Title: Protein GUCD1 (GUCD1), Homo sapiens

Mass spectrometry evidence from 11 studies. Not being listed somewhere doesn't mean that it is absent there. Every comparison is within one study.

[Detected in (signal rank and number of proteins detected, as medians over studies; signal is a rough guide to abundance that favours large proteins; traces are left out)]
blood: no. 1500 of 3400 (1 study)
SK-MEL-2 cells: no. 4800 of 8000 (1 study)
1321N1 cells: no. 7500 of 11000 (1 study)

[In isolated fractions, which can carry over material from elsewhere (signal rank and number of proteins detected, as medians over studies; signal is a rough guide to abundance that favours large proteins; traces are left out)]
brain white matter, myelin: no. 490 of 4600 (1 study)
angular gyrus, sarkosyl-insoluble fraction: no. 870 of 7500 (1 study)

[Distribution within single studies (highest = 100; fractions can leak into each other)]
HCC1419 cells 100, HCC38 cells 46, BT-20 cells 45, HCC1143 cells 43, down to MCF7 cells 34

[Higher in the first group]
alpha variant SARS-CoV-2 (7 days) vs not infected, in human Calu-3 lung adenocarcinoma cells: 1.3x (n=3)
late basophilic stage vs proerythroblast/early basophilic stage, in FACS-sorted erythroid cells from in vitro differentiation of human CD34+ hematopoietic stem and progenitor cells: 1.5x (n=4)
elesclomol with CuCl2 vs vehicle (DMSO), in human HT-1080 fibrosarcoma cells: 1.8x (n=3)

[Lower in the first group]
PRMT6 knockout vs none, both in JMJD5 knockout cells, in human HepG2 cells: 1.8x (n=3)
serum starvation (0.01% FBS, 1 day) vs complete medium, in proliferative early-passage human IMR90 lung fibroblasts: 1.7x (n=3)